ATP-dependent (S)-NAD(P)H-hydrate dehydratase (NNR2) in Saccharomyces cerevisiae

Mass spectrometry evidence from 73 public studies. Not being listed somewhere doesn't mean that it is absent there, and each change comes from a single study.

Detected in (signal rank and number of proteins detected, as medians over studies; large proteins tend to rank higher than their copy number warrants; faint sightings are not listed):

meiotic cells: rank 1100 of 2600 (1 study)
cultured cells: rank 1300 of 3300 (62 studies, middle half 820 to 1800)
colonies: rank 1600 of 2500 (1 study)

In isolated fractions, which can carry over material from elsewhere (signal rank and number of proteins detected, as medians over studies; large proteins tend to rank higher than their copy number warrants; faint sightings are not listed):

cultured cells, crude membranes: rank 350 of 3500 (1 study)
cultured cells, mitochondria: rank 780 of 2700 (2 studies, 760 to 810)

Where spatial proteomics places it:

cytosol: yeast cells

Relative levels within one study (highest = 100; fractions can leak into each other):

fractions of cultured cells: crude membranes 100, whole 56, carbonate-washed membranes 35, ER membranes, Rtn1 immunoisolation 19

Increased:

tunicamycin (4 h) vs untreated [wild-type Saccharomyces cerevisiae cells grown in SCD medium]: 12-fold (n=4)
tunicamycin (4 h) vs untreated, in rpn4 deletion cells [wild-type Saccharomyces cerevisiae cells grown in SCD medium]: 3-fold (n=4)
42 °C for 30 min vs 25 °C [soluble fraction of Saccharomyces cerevisiae cultures]: 4.1-fold (n=6)
37 °C for 30 min then recovery at 25 °C vs 25 °C [soluble fraction of Saccharomyces cerevisiae cultures]: 15-fold (n=3)
42 °C for 30 min then recovery at 25 °C vs 25 °C [soluble fraction of Saccharomyces cerevisiae cultures]: 6.4-fold (n=3)
nitrogen limitation (C/N 50) vs carbon limitation [Saccharomyces cerevisiae chemostat cultures at dilution rate 0.2 per hour]: 1.4-fold (n=2)
NatA knockout vs wild type, both grown on glycerol [BY4741 yeast cells]: 1.8-fold (n=3)
replicatively aged vs young cells, both under caloric restriction [whole-cell extracts of Saccharomyces cerevisiae cells sorted by replicative age]: 5.6-fold (n=3)
ups1Δ vs wild type [Saccharomyces cerevisiae cells grown in synthetic complete glucose medium]: 2.4-fold (n=4)
42 °C for 60 min vs 25 °C, wild type [Saccharomyces cerevisiae cells]: quantified only in WT pellet 42C (n=3)
37 °C for 60 min vs 25 °C, wild type [Saccharomyces cerevisiae cells]: quantified only in WT pellet 37C (n=3)
spe1 deletion vs wild type, both under 6 h nitrogen starvation [Saccharomyces cerevisiae BY4741 yeast cells]: 1.6-fold (n=4)
heat stress (39 C) vs unstressed [formaldehyde cross-linked total lysate (low-speed clarified) of Saccharomyces cerevisiae cells expressing Myc-tagged Tpk3]: 2.8-fold (n=3)
heat stress (39 C) vs unstressed, supernatant fraction [high-speed sedimentation fractions of cross-linked lysate of Saccharomyces cerevisiae cells expressing Myc-tagged Tpk3]: 2.9-fold (n=3)
2 h glycerol at 37°C vs glucose, wild type [Saccharomyces cerevisiae BY4741 cells]: 2.2-fold (n=4)
desiccated and rehydrated soluble fraction vs total lysate [clarified lysate of Saccharomyces cerevisiae BY4742 cells from log-phase culture]: 1.5-fold (n=3)
8 mM DTT (2 h) vs untreated [whole-cell homogenate of Saccharomyces cerevisiae (strain SSY122) cells grown in SCD medium]: 1.6-fold (n=3)
2 ug/ml tunicamycin (3 h) vs untreated [whole-cell homogenate of Saccharomyces cerevisiae (strain SSY122) cells grown in SCD medium]: 1.7-fold (n=3)
ethanol vs glucose as carbon source, wild type [Saccharomyces cerevisiae cells]: 4.2-fold (n=4)
prior heat shock vs no heat shock, 20 h glucose starvation [haploid Saccharomyces cerevisiae cells grown in SCD medium]: 1.6-fold (n=4)
prior heat shock vs no heat shock, 20 h glucose starvation with antimycin A [haploid Saccharomyces cerevisiae cells grown in SCD medium]: 1.7-fold (n=4)

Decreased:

whi2 deletion vs wild type [Saccharomyces cerevisiae P1 strain colonies grown 4 days on GMA medium]: 1.5-fold (n=3)
Hsf1 depletion with Msn2/Msn4 deletion vs wild type, at 37 °C for 60 min [Saccharomyces cerevisiae cells]: 4.4-fold (n=3)
Hsf1 depletion with Msn2/Msn4 deletion vs control strain, at 37 °C for 30 min [Saccharomyces cerevisiae anchor-away strain cells]: 13-fold (n=3)
2 h recovery vs YPE growth, wild type [Saccharomyces cerevisiae cells]: 1.7-fold (n=3)
atg13 deletion vs wild type, both under nitrogen starvation [Saccharomyces cerevisiae W303-derived yeast cells]: 1.8-fold (n=3)
atg13 pho81 double deletion vs wild type, both under nitrogen starvation [Saccharomyces cerevisiae W303-derived yeast cells]: 1.6-fold (n=3)
oleate vs glucose as carbon source [whole cells of Saccharomyces cerevisiae strain BY4741]: 1.6-fold (n=4)